C1QB (Adiponectin A) in Equus caballus

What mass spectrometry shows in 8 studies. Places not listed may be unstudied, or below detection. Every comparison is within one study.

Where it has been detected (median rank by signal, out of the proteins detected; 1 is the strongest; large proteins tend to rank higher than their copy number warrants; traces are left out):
- articular cartilage; #290 of 3000 (1 study)
- blood plasma; #60 of 110 (2 studies, 54 to 67)
- synovial fluid; #160 of 670 (1 study)
- deep digital flexor tendon; #1300 of 3900 (1 study)
- superficial digital flexor tendon; #1600 of 4600 (1 study)
- left atrium; #1500 of 3100 (1 study)
- common digital extensor tendon; #1800 of 3800 (1 study)
- left ventricle; #1800 of 2700 (1 study)
- right atrium; #2100 of 3900 (2 studies, 1300 to 3000)

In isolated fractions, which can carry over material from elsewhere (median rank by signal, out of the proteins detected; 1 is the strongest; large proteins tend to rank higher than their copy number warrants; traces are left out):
- blood plasma, depleted of abundant proteins; #140 of 930 (1 study)